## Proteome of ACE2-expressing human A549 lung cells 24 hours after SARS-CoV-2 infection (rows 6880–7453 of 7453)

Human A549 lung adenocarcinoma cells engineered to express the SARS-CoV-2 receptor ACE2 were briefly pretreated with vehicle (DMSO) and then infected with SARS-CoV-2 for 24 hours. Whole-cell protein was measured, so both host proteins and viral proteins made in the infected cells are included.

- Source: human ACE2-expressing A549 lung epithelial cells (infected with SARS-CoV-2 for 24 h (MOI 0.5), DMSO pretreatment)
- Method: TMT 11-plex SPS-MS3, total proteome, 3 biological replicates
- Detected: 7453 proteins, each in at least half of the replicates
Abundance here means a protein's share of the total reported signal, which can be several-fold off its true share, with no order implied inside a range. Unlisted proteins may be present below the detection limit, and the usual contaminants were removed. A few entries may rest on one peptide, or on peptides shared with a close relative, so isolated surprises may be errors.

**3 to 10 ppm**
Gene	Name
ARLN	Sarcoplasmic/endoplasmic reticulum calcium ATPase regulator ARLN
ARSB	Arylsulfatase B
ASXL2	Putative Polycomb group protein ASXL2
B3GALT6	Beta-1,3-galactosyltransferase 6
BCAT1	Branched-chain-amino-acid aminotransferase, cytosolic
BUD13	BUD13 homolog
CCDC7	Coiled-coil domain-containing protein 7
CCNT2	Cyclin-T2
CEBPZOS	Protein CEBPZOS
CSF1	Macrophage colony-stimulating factor 1
DTWD2	tRNA-uridine aminocarboxypropyltransferase 2
EFNB2	Ephrin-B2
FAM167A	Protein FAM167A
FASTKD1	FAST kinase domain-containing protein 1, mitochondrial
FCRLB	Fc receptor-like B
FILIP1L	Filamin A-interacting protein 1-like
GNPTAB	N-acetylglucosamine-1-phosphotransferase subunits alpha/beta
GTF2A1	Transcription initiation factor IIA subunit 1
ICA1	Islet cell autoantigen 1
IFIT1	Antiviral innate immune response effector IFIT1
LAD1	Ladinin-1
LMTK2	Serine/threonine-protein kinase LMTK2
LYSMD1	LysM and putative peptidoglycan-binding domain-containing protein 1
LZTR1	Leucine-zipper-like transcriptional regulator 1
MRPS24	Small ribosomal subunit protein uS3m
NPAT	Protein NPAT
NRDE2	Nuclear exosome regulator NRDE2
NRXN3	Neurexin-3
PCDHA1	Protocadherin alpha-1
PDE1C	Dual specificity calcium/calmodulin-dependent 3',5'-cyclic nucleotide phosphodiesterase 1C
PLEKHA2	Pleckstrin homology domain-containing family A member 2
PRUNE2	Protein prune homolog 2
RECQL4	ATP-dependent DNA helicase Q4
REPS2	RalBP1-associated Eps domain-containing protein 2
RMI2	RecQ-mediated genome instability protein 2
SENP6	Sentrin-specific protease 6
SENP8	Sentrin-specific protease 8
SGMS1	Phosphatidylcholine:ceramide cholinephosphotransferase 1
SHROOM4	Protein Shroom4
SLC41A2	Solute carrier family 41 member 2
SLC4A4	Electrogenic sodium bicarbonate cotransporter 1
SLC52A2	Solute carrier family 52, riboflavin transporter, member 2
SMCR8	Guanine nucleotide exchange protein SMCR8
SMYD4	Protein-lysine N-methyltransferase SMYD4
SPINDOC	Spindlin interactor and repressor of chromatin-binding protein
SS18L2	SS18-like protein 2
SYNC	Syncoilin
SYS1	Protein SYS1 homolog
TAF2	Transcription initiation factor TFIID subunit 2
TMEM248	Transmembrane protein 248
TMEM53	Transmembrane protein 53
TRMT11	tRNA (guanine(10)-N(2))-methyltransferase TRMT11
UCK1	Uridine-cytidine kinase 1
UQCR11	Cytochrome b-c1 complex subunit 10
VAMP8	Vesicle-associated membrane protein 8
WDR19	WD repeat-containing protein 19
ZNF574	Zinc finger protein 574

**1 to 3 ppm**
Symbol	Description
ACD	Adrenocortical dysplasia protein homolog
ACSL6	Long-chain-fatty-acid--CoA ligase 6
ACTR6	Actin-related protein 6
ADCY3	Adenylate cyclase type 3
ADPRH	ADP-ribosylhydrolase ARH1
AGAP1	Arf-GAP with GTPase, ANK repeat and PH domain-containing protein 1
AHDC1	Transcription factor Gibbin
AIRIM	AFG2-interacting ribosome maturation factor
ALDH8A1	2-aminomuconic semialdehyde dehydrogenase
ALG11	GDP-Man:Man(3)GlcNAc(2)-PP-Dol alpha-1,2-mannosyltransferase
ALKBH1	Nucleic acid dioxygenase ALKBH1
ALOX5	Polyunsaturated fatty acid 5-lipoxygenase
ANKRD13A	Ankyrin repeat domain-containing protein 13A
ANKRD39	Ankyrin repeat domain-containing protein 39
ANKS1B	Ankyrin repeat and sterile alpha motif domain-containing protein 1B
AP1S3	AP-1 complex subunit sigma-3
ARF3	ADP-ribosylation factor 3
ARHGAP10	Rho GTPase-activating protein 10
ARHGAP27	Rho GTPase-activating protein 27
ARHGDIB	Rho GDP-dissociation inhibitor 2
ARHGEF5	Rho guanine nucleotide exchange factor 5
ARID3A	AT-rich interactive domain-containing protein 3A
ARID3B	AT-rich interactive domain-containing protein 3B
ARID5B	AT-rich interactive domain-containing protein 5B
ARVCF	Splicing regulator ARVCF
ASB3	Ankyrin repeat and SOCS box protein 3
ASCL2	Achaete-scute homolog 2
ATG13	Autophagy-related protein 13
ATG14	Beclin 1-associated autophagy-related key regulator
ATG2A	Autophagy-related protein 2 homolog A
ATG4C	Cysteine protease ATG4C
ATR	Serine/threonine-protein kinase ATR
B3GLCT	Beta-1,3-glucosyltransferase
BBC3	Bcl-2-binding component 3, isoforms 1/2
BCAS1	Breast carcinoma-amplified sequence 1
BCL7C	B-cell CLL/lymphoma 7 protein family member C
BEND3	BEN domain-containing protein 3
BET1L	BET1-like protein
BIRC5	Baculoviral IAP repeat-containing protein 5
BLM	RecQ-like DNA helicase BLM
BLTP2	Bridge-like lipid transfer protein family member 2
BMAL1	Basic helix-loop-helix ARNT-like protein 1
BORCS8	BLOC-1-related complex subunit 8
BRPF1	Peregrin
BSDC1	BSD domain-containing protein 1
BTBD10	BTB/POZ domain-containing protein 10
C1orf167	Uncharacterized protein C1orf167
C1QTNF6	Complement C1q tumor necrosis factor-related protein 6
C2CD2L	Phospholipid transfer protein C2CD2L
C2orf69	Mitochondrial protein C2orf69
CAMKK1	Calcium/calmodulin-dependent protein kinase kinase 1
CAPN10	Calpain-10
CARD11	Caspase recruitment domain-containing protein 11
CBLB	E3 ubiquitin-protein ligase CBL-B
CBS	Cystathionine beta-synthase
CBX2	Chromobox protein homolog 2
CCDC102A	Coiled-coil domain-containing protein 102A
CCDC174	Coiled-coil domain-containing protein 174
CCDC82	Coiled-coil domain-containing protein 82
CCDC88B	Coiled-coil domain-containing protein 88B
CCN2	CCN family member 2
CCNE1	G1/S-specific cyclin-E1
CD320	CD320 antigen
CDC25C	M-phase inducer phosphatase 3
CDC42EP1	Cdc42 effector protein 1
CDCA3	Cell division cycle-associated protein 3
CDKN1A	Cyclin-dependent kinase inhibitor 1
CENPQ	Centromere protein Q
CEP135	Centrosomal protein of 135 kDa
CEP57L1	Centrosomal protein CEP57L1
CFH	Complement factor H
CHFR	E3 ubiquitin-protein ligase CHFR
CHST11	Carbohydrate sulfotransferase 11
CIBAR1	CBY1-interacting BAR domain-containing protein 1
CINP	Cyclin-dependent kinase 2-interacting protein
CKAP2L	Cytoskeleton-associated protein 2-like
CLCN3	H(+)/Cl(-) exchange transporter 3
CLK1	Dual specificity protein kinase CLK1
CLOCK	Circadian locomoter output cycles protein kaput
CLSPN	Claspin
CNEP1R1	Nuclear envelope phosphatase-regulatory subunit 1
COL6A1	Collagen alpha-1(VI) chain
CPEB2	Cytoplasmic polyadenylation element-binding protein 2
CRABP1	Cellular retinoic acid-binding protein 1
CRCP	DNA-directed RNA polymerase III subunit RPC9
CREBZF	CREB/ATF bZIP transcription factor
CRP	C-reactive protein
CRTC1	CREB-regulated transcription coactivator 1
CRTC2	CREB-regulated transcription coactivator 2
CSPP1	Centrosome and spindle pole-associated protein 1
CTH	Cystathionine gamma-lyase
CTNNAL1	Alpha-catulin
CTU1	Cytoplasmic tRNA 2-thiolation protein 1
CYTH2	Cytohesin-2
DALRD3	DALR anticodon-binding domain-containing protein 3
DCAF10	DDB1- and CUL4-associated factor 10
DCLRE1C	Protein artemis
DCUN1D3	DCN1-like protein 3
DDHD2	Triacylglycerol hydrolase DDHD2
DDR1	Epithelial discoidin domain-containing receptor 1
DENND4B	DENN domain-containing protein 4B
DENND5B	DENN domain-containing protein 5B
DGKB	Diacylglycerol kinase beta
DLG3	Disks large homolog 3
DMAC2L	ATP synthase subunit s, mitochondrial
DNAH1	Dynein axonemal heavy chain 1
DNAL1	Dynein axonemal light chain 1
DOCK4	Dedicator of cytokinesis protein 4
DPCD	Protein DPCD
DSCC1	Sister chromatid cohesion protein DCC1
DTL	Denticleless protein homolog
DTNA	Dystrobrevin alpha
DYRK1B	Dual specificity tyrosine-phosphorylation-regulated kinase 1B
EAF1	ELL-associated factor 1
ELF2	ETS-related transcription factor Elf-2
ELF4	ETS-related transcription factor Elf-4
ELL	RNA polymerase II elongation factor ELL
EMP3	Epithelial membrane protein 3
ENGASE	Cytosolic endo-beta-N-acetylglucosaminidase
ERN1	Serine/threonine-protein kinase/endoribonuclease IRE1
ESCO2	N-acetyltransferase ESCO2
ESRRA	Steroid hormone receptor ERR1
EVI5	Ecotropic viral integration site 5 protein homolog
EXT1	Exostosin-1
EXTL3	Exostosin-like 3
FABP1	Fatty acid-binding protein, liver
FABP7	Fatty acid-binding protein, brain
FAM168B	Myelin-associated neurite-outgrowth inhibitor
FAM193A	Protein FAM193A
FAM210B	Protein FAM210B, mitochondrial
FAM219B	Protein FAM219B
FAM32A	Protein FAM32A
FAM76A	Protein FAM76A
FAM8A1	Protein FAM8A1
FANCA	Fanconi anemia group A protein
FBF1	Fas-binding factor 1
FBRS	Probable fibrosin-1
FBXL4	F-box/LRR-repeat protein 4
FBXW11	F-box/WD repeat-containing protein 11
FBXW5	F-box/WD repeat-containing protein 5
FCGBP	IgGFc-binding protein
FCHSD2	F-BAR and double SH3 domains protein 2
FNIP1	Folliculin-interacting protein 1
FOXO1	Forkhead box protein O1
FRAS1	Extracellular matrix organizing protein FRAS1
FSAF1	40S small subunit processome assembly factor 1
FTL	Ferritin light chain
FZD2	Frizzled-2
FZD8	Frizzled-8
GAB1	GRB2-associated-binding protein 1
GAB2	GRB2-associated-binding protein 2
GALNT11	Polypeptide N-acetylgalactosaminyltransferase 11
GALNT3	Polypeptide N-acetylgalactosaminyltransferase 3
GBP1	Guanylate-binding protein 1
GDAP2	Ganglioside-induced differentiation-associated protein 2
GDPGP1	GDP-D-glucose phosphorylase 1
GFRA1	GDNF family receptor alpha-1
GLUD2	Glutamate dehydrogenase 2, mitochondrial
GLYCTK	Glycerate kinase
GNG2	Guanine nucleotide-binding protein G(I)/G(S)/G(O) subunit gamma-2
GOLT1B	Vesicle transport protein GOT1B
GORASP1	Golgi reassembly-stacking protein 1
GPAT2	Glycerol-3-phosphate acyltransferase 2, mitochondrial
GPC3	Glypican-3
GPR179	Probable G-protein coupled receptor 179
GPR39	G-protein coupled receptor 39
GPRIN1	G protein-regulated inducer of neurite outgrowth 1
GPSM1	G-protein-signaling modulator 1
HASPIN	Serine/threonine-protein kinase haspin
HECTD4	Probable E3 ubiquitin-protein ligase HECTD4
HECW1	E3 ubiquitin-protein ligase HECW1
HEMK2	Methyltransferase HEMK2
HGFAC	Hepatocyte growth factor activator serine protease
HIVEP3	Transcription factor HIVEP3
HNF1A	Hepatocyte nuclear factor 1-alpha
HNMT	Histamine N-methyltransferase
HOXC8	Homeobox protein Hox-C8
HPDL	4-hydroxyphenylpyruvate dioxygenase-like protein
HSP90AA4P	Putative heat shock protein HSP 90-alpha A4
IL1B	Interleukin-1 beta
INO80	Chromatin-remodeling ATPase INO80
INTS15	Integrator complex subunit 15
ITFG2	KICSTOR complex protein ITFG2
ITPRIPL2	Inositol 1,4,5-trisphosphate receptor-interacting protein-like 2
JCAD	Junctional cadherin 5-associated protein
KALRN	Kalirin
KANSL2	KAT8 regulatory NSL complex subunit 2
KCNH3	Voltage-gated inwardly rectifying potassium channel KCNH3
KCTD1	BTB/POZ domain-containing protein KCTD1
KCTD18	BTB/POZ domain-containing protein KCTD18
KDM3A	Lysine-specific demethylase 3A
KIAA0513	Uncharacterized protein KIAA0513
KIAA0930	Uncharacterized protein KIAA0930
KLHDC10	Kelch domain-containing protein 10
KLHL20	Kelch-like protein 20
KLHL26	Kelch-like protein 26
KLHL36	Kelch-like protein 36
KPTN	KICSTOR complex protein kaptin
KRIT1	Krev interaction trapped protein 1
KXD1	KxDL motif-containing protein 1
KYAT1	Kynurenine--oxoglutarate transaminase 1
LAMB2	Laminin subunit beta-2
LAMC2	Laminin subunit gamma-2
LAMTOR2	Ragulator complex protein LAMTOR2
LARP1B	La-related protein 1B
LARP6	La-related protein 6
LDB1	LIM domain-binding protein 1
LGALS2	Galectin-2
LIMD2	LIM domain-containing protein 2
LIN54	Protein lin-54 homolog
LRRC45	Leucine-rich repeat-containing protein 45
LSAMP	Limbic system-associated membrane protein
LTBP1	Latent-transforming growth factor beta-binding protein 1
LTBP3	Latent-transforming growth factor beta-binding protein 3
LTO1	Protein LTO1 homolog
MAD2L1BP	MAD2L1-binding protein
MAGI3	Membrane-associated guanylate kinase, WW and PDZ domain-containing protein 3
MAPKAP1	Target of rapamycin complex 2 subunit MAPKAP1
MARCHF6	E3 ubiquitin-protein ligase MARCHF6
MCM9	DNA helicase MCM9
MCRIP2	MAPK regulated corepressor interacting protein 2
MED13L	Mediator of RNA polymerase II transcription subunit 13-like
MED16	Mediator of RNA polymerase II transcription subunit 16
MED31	Mediator of RNA polymerase II transcription subunit 31
MEST	Mesoderm-specific transcript homolog protein
METTL9	Protein-L-histidine N-pros-methyltransferase
MEX3D	RNA-binding protein MEX3D
MFSD3	Major facilitator superfamily domain-containing protein 3
MGAM	Maltase-glucoamylase
MGAT4B	Alpha-1,3-mannosyl-glycoprotein 4-beta-N-acetylglucosaminyltransferase B
MIB2	E3 ubiquitin-protein ligase MIB2
MICB	MHC class I polypeptide-related sequence B
MIER3	Mesoderm induction early response protein 3
MIPOL1	Mirror-image polydactyly gene 1 protein
MIS18BP1	Mis18-binding protein 1
MISP3	Uncharacterized protein MISP3
MLX	Max-like protein X
MMAA	Methylmalonic aciduria type A protein, mitochondrial
MMP1	Interstitial collagenase
MOCS1	Molybdenum cofactor biosynthesis protein 1
MRFAP1	MORF4 family-associated protein 1
MT-ND2	NADH-ubiquinone oxidoreductase chain 2
MTAP	S-methyl-5'-thioadenosine phosphorylase
MTF2	Metal-response element-binding transcription factor 2
MTFMT	Methionyl-tRNA formyltransferase, mitochondrial
MTFR2	Mitochondrial fission regulator 2
MTX3	Metaxin-3
MYO5B	Unconventional myosin-Vb
NAAA	N-acylethanolamine-hydrolyzing acid amidase
NAT9	Alpha/beta-tubulin-N-acetyltransferase 9
NCAPH2	Condensin-2 complex subunit H2
NCOA1	Nuclear receptor coactivator 1
NDFIP2	NEDD4 family-interacting protein 2
NEDD9	Enhancer of filamentation 1
NEK4	Serine/threonine-protein kinase Nek4
NFYB	Nuclear transcription factor Y subunit beta
NHSL1	NHS-like protein 1
NOCT	Nocturnin
NOTCH3	Neurogenic locus notch homolog protein 3
NPNT	Nephronectin
NPY4R	Neuropeptide Y receptor type 4
NR4A1	Nuclear receptor subfamily 4immunitygroup A member 1
NSD1	Histone-lysine N-methyltransferase, H3 lysine-36 specific
NTHL1	Endonuclease III-like protein 1
NUAK2	NUAK family SNF1-like kinase 2
OIP5	Protein Mis18-beta
OSBPL6	Oxysterol-binding protein-related protein 6
OSTC	Oligosaccharyltransferase complex subunit OSTC
P0DOX7	Immunoglobulin kappa light chain
P3H2	Prolyl 3-hydroxylase 2
PANK3	Pantothenate kinase 3
PAPOLG	Poly(A) polymerase gamma
PCDHA9	Protocadherin alpha-9
PCGF5	Polycomb group RING finger protein 5
PCSK1N	ProSAAS
PCSK9	Proprotein convertase subtilisin/kexin type 9
PDCD2	Programmed cell death protein 2
PERP	p53 apoptosis effector related to PMP-22
PICK1	PRKCA-binding protein
PIGQ	Phosphatidylinositol N-acetylglucosaminyltransferase subunit Q
PIGU	GPI-anchor transamidase component PIGU
PKD2L1	Polycystin-2-like protein 1
PKIG	cAMP-dependent protein kinase inhibitor gamma
PLA2G15	Lysosomal phospholipase A and acyltransferase
PLCE1	1-phosphatidylinositol 4,5-bisphosphate phosphodiesterase epsilon-1
PLCXD1	PI-PLC X domain-containing protein 1
PLEK2	Pleckstrin-2
PLSCR4	Phospholipid scramblase 4
PNMA3	Paraneoplastic antigen Ma3
POLG2	DNA polymerase subunit gamma-2
POLR3E	DNA-directed RNA polymerase III subunit RPC5
POLR3K	DNA-directed RNA polymerase III subunit RPC10
PRKCZ	Protein kinase C zeta type
PROM1	Prominin-1
PROSER1	Proline and serine-rich protein 1
PRR15L	Proline-rich protein 15-like protein
PRRG1	Transmembrane gamma-carboxyglutamic acid protein 1
PTPN13	Tyrosine-protein phosphatase non-receptor type 13
PTPN18	Tyrosine-protein phosphatase non-receptor type 18
PTPN22	Tyrosine-protein phosphatase non-receptor type 22
PTTG1	Securin
PUS3	tRNA pseudouridine(38/39) synthase
PYGO1	Pygopus homolog 1
R3HCC1L	Coiled-coil domain-containing protein R3HCC1L
RAB25	Ras-related protein Rab-25
RAB30	Ras-related protein Rab-30
RBL1	Retinoblastoma-like protein 1
RBMXL1	RNA binding motif protein, X-linked-like-1
RBP2	Retinol-binding protein 2
RC3H1	Roquin-1
REEP6	Receptor expression-enhancing protein 6
RFX5	DNA-binding protein RFX5
RFX7	DNA-binding protein RFX7
RGP1	RAB6A-GEF complex partner protein 2
RGPD2	RANBP2-like and GRIP domain-containing protein 2
RHBDF1	Inactive rhomboid protein 1
RIMKLB	Beta-citrylglutamate synthase B
RIPOR1	Rho family-interacting cell polarization regulator 1
RMND1	Required for meiotic nuclear division protein 1 homolog
ROBO1	Roundabout homolog 1
ROMO1	Reactive oxygen species modulator 1
RPTN	Repetin
RRN3	RNA polymerase I-specific transcription initiation factor RRN3
RSAD1	Radical S-adenosyl methionine domain-containing protein 1, mitochondrial
RTL8C	Retrotransposon Gag-like protein 8C
RTN4RL2	Reticulon-4 receptor-like 2
RUFY3	Protein RUFY3
S100A14	Protein S100-A14
SCAP	Sterol regulatory element-binding protein cleavage-activating protein
SCLT1	Sodium channel and clathrin linker 1
SDHAF1	Succinate dehydrogenase assembly factor 1, mitochondrial
SECISBP2	Selenocysteine insertion sequence-binding protein 2
SELENOK	Selenoprotein K
SELENON	Selenoprotein N
SEMA3A	Semaphorin-3A
SEMA4C	Semaphorin-4C
SGCE	Epsilon-sarcoglycan
SH3PXD2A	SH3 and PX domain-containing protein 2A
SH3RF2	E3 ubiquitin-protein ligase SH3RF2
SIKE1	Suppressor of IKBKE 1
SIN3B	Paired amphipathic helix protein Sin3b
SINHCAF	SIN3-HDAC complex-associated factor
SKP2	S-phase kinase-associated protein 2
SLC11A2	Natural resistance-associated macrophage protein 2
SLC17A5	Sialin
SLC19A3	Thiamine transporter 2
SLC25A25	Mitochondrial adenyl nucleotide antiporter SLC25A25
SLC25A40	Mitochondrial glutathione transporter SLC25A40
SLC30A9	Proton-coupled zinc antiporter SLC30A9, mitochondrial
SLC35A5	UDP-sugar transporter protein SLC35A5
SLC35F2	Solute carrier family 35 member F2
SLC39A1	Zinc transporter ZIP1
SLC47A1	Multidrug and toxin extrusion protein 1
SLC5A6	Sodium-dependent multivitamin transporter
SLITRK5	SLIT and NTRK-like protein 5
SMIM7	Small integral membrane protein 7
SNAPC5	snRNA-activating protein complex subunit 5
SNPH	Syntaphilin
SNRNP48	U11/U12 small nuclear ribonucleoprotein 48 kDa protein
SNX13	Sorting nexin-13
SNX19	Sorting nexin-19
SORBS1	Sorbin and SH3 domain-containing protein 1
SPATA13	Spermatogenesis-associated protein 13
SPCS1	Signal peptidase complex subunit 1
SRF	Serum response factor
STARD13	StAR-related lipid transfer protein 13
STK32C	Serine/threonine-protein kinase 32C
STRA6	Receptor for retinol uptake STRA6
SUFU	Suppressor of fused homolog
SZT2	KICSTOR complex protein SZT2
TAB3	TGF-beta-activated kinase 1 and MAP3K7-binding protein 3
TADA2B	Transcriptional adapter 2-beta
TAF5L	TAF5-like RNA polymerase II p300/CBP-associated factor-associated factor 65 kDa subunit 5L
TAPT1	Transmembrane anterior posterior transformation protein 1 homolog
TATDN3	Deoxyribonuclease TATDN3
TBC1D10A	TBC1 domain family member 10A
TBC1D7	TBC1 domain family member 7
TBCEL	Tubulin-specific chaperone cofactor E-like protein
TBCK	TBC domain-containing protein kinase-like protein
TDRP	Testis development-related protein
TENM4	Teneurin-4
TEX2	Testis-expressed protein 2
TFDP1	Transcription factor Dp-1
TIMM17A	Mitochondrial import inner membrane translocase subunit Tim17-A
TINF2	TERF1-interacting nuclear factor 2
TM2D1	TM2 domain-containing protein 1
TM2D3	TM2 domain-containing protein 3
TM7SF2	Delta(14)-sterol reductase TM7SF2
TMEM177	Transmembrane protein 177
TMEM222	Transmembrane protein 222
TMEM87B	Transmembrane protein 87B
TMEM94	Transmembrane protein 94
TMLHE	Trimethyllysine dioxygenase, mitochondrial
TNFRSF10A	Tumor necrosis factor receptor superfamily member 10A
TNFSF9	Tumor necrosis factor ligand superfamily member 9
TOR3A	Torsin-3A
TRAF3	TNF receptor-associated factor 3
TRAF7	E3 ubiquitin-protein ligase TRAF7
TRAM2	Translocating chain-associated membrane protein 2
TRIM22	E3 ubiquitin-protein ligase TRIM22
TRIM27	Zinc finger protein RFP
TRIM31	E3 ubiquitin-protein ligase TRIM31
TRIM37	E3 ubiquitin-protein ligase TRIM37
TRIML2	Probable E3 ubiquitin-protein ligase TRIML2
TRPM6	Transient receptor potential cation channel subfamily M member 6
TSEN15	tRNA-splicing endonuclease subunit Sen15
TTC23	Tetratricopeptide repeat protein 23
TTC39B	Tetratricopeptide repeat protein 39B
TUBAL3	Tubulin alpha chain-like 3
TUSC1	Tumor suppressor candidate gene 1 protein
TXNDC15	Thioredoxin domain-containing protein 15
TXNDC16	Thioredoxin domain-containing protein 16
TXNL4B	Thioredoxin-like protein 4B
TYW5	tRNA wybutosine-synthesizing protein 5
UBTD2	Ubiquitin domain-containing protein 2
UGT1A6	UDP-glucuronosyltransferase 1A6
ULK3	Serine/threonine-protein kinase ULK3
UNC45B	Protein unc-45 homolog B
UNG	Uracil-DNA glycosylase
USP1	Ubiquitin carboxyl-terminal hydrolase 1
USP12	Ubiquitin carboxyl-terminal hydrolase 12
USP33	Ubiquitin carboxyl-terminal hydrolase 33
UVRAG	UV radiation resistance-associated gene protein
VASN	Vasorin
VILL	Villin-like protein
VMA21	Vacuolar ATPase assembly integral membrane protein VMA21
VOPP1	WW domain binding protein VOPP1
VPS13D	Intermembrane lipid transfer protein VPS13D
WARS2	Tryptophan--tRNA ligase, mitochondrial
WDFY3	WD repeat and FYVE domain-containing protein 3
WDR25	WD repeat-containing protein 25
WDR59	GATOR2 complex protein WDR59
WDR7	WD repeat-containing protein 7
WDSUB1	WD repeat, SAM and U-box domain-containing protein 1
WDTC1	WD and tetratricopeptide repeats protein 1
WRAP73	WD repeat-containing protein WRAP73
XIRP2	Xin actin-binding repeat-containing protein 2
XPA	DNA repair protein complementing XP-A cells
XYLT2	Xylosyltransferase 2
YBX2	Y-box-binding protein 2
ZBTB38	Zinc finger and BTB domain-containing protein 38
ZBTB7A	Zinc finger and BTB domain-containing protein 7A
ZBTB9	Zinc finger and BTB domain-containing protein 9
ZCCHC7	Zinc finger CCHC domain-containing protein 7
ZCCHC9	Zinc finger CCHC domain-containing protein 9
ZDHHC12	Palmitoyltransferase ZDHHC12
ZDHHC4	Palmitoyltransferase ZDHHC4
ZFP36	mRNA decay activator protein ZFP36
ZHX3	Zinc fingers and homeoboxes protein 3
ZNF106	Zinc finger protein 106
ZNF131	Zinc finger protein 131
ZNF195	Zinc finger protein 195
ZNF208	Zinc finger protein 208
ZNF292	Zinc finger protein 292
ZNF414	Zinc finger protein 414
ZNF417	Zinc finger protein 417
ZNF597	Zinc finger protein 597
ZNF629	Zinc finger protein 629
ZNF703	Zinc finger protein 703
ZNF768	Zinc finger protein 768
ZNHIT6	Box C/D snoRNA protein 1
ZYG11B	Protein zyg-11 homolog B

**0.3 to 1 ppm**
Symbol	Description
A9Z1Z3	####Fer-1-like protein 4
ARHGAP29	Rho GTPase-activating protein 29
ATP6V0C	V-type proton ATPase 16 kDa proteolipid subunit c
BST2	Bone marrow stromal antigen 2
BUB1	Mitotic checkpoint serine/threonine-protein kinase BUB1
CFAP44	Cilia- and flagella-associated protein 44
CPVL	Probable serine carboxypeptidase CPVL
CYB5R2	NADH-cytochrome b5 reductase 2
DBNDD1	Dysbindin domain-containing protein 1
DHDDS	Dehydrodolichyl diphosphate synthase complex subunit DHDDS
DNAH10	Dynein axonemal heavy chain 10
DNAH12	Dynein axonemal heavy chain 12
DNAJC14	DnaJ homolog subfamily C member 14
EFR3B	Protein EFR3 homolog B
FABP3	Fatty acid-binding protein, heart
GRHL2	Grainyhead-like protein 2 homolog
HIC2	Hypermethylated in cancer 2 protein
HK2	Hexokinase-2
HMGCR	3-hydroxy-3-methylglutaryl-coenzyme A reductase
HSPBAP1	HSPB1-associated protein 1
IFRD1	Interferon-related developmental regulator 1
IGFBP3	Insulin-like growth factor-binding protein 3
ING1	Inhibitor of growth protein 1
IQSEC3	IQ motif and SEC7 domain-containing protein 3
KCTD14	BTB/POZ domain-containing protein KCTD14
KLF13	Krueppel-like factor 13
KLRG2	Killer cell lectin-like receptor subfamily G member 2
LIN28B	Protein lin-28 homolog B
LRP2	Low-density lipoprotein receptor-related protein 2
MBIP	MAP3K12-binding inhibitory protein 1
MCM10	Protein MCM10 homolog
MIS18A	Protein Mis18-alpha
NCS1	Neuronal calcium sensor 1
NPRL3	GATOR1 complex protein NPRL3
ODF2	Outer dense fiber protein 2
PDCD7	Programmed cell death protein 7
PHF1	PHD finger protein 1
PITX2	Pituitary homeobox 2
PLEKHA3	Pleckstrin homology domain-containing family A member 3
POT1	Protection of telomeres protein 1
PRAME	Melanoma antigen preferentially expressed in tumors
RNFT1	E3 ubiquitin-protein ligase RNFT1
SLC19A1	Reduced folate transporter
SMG5	Nonsense-mediated mRNA decay factor SMG5
SPHK2	Sphingosine kinase 2
TMEM208	Transmembrane protein 208
TPK1	Thiamine pyrophosphokinase 1
TRIM71	E3 ubiquitin-protein ligase TRIM71
TSPAN8	Tetraspanin-8
XAGE2	X antigen family member 2
ZDHHC14	Palmitoyltransferase ZDHHC14

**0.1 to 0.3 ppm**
Gene	Protein name
DUSP9	Dual specificity protein phosphatase 9
MYL9	Myosin regulatory light polypeptide 9
NAALAD2	N-acetylated-alpha-linked acidic dipeptidase 2
SPINT1	Kunitz-type protease inhibitor 1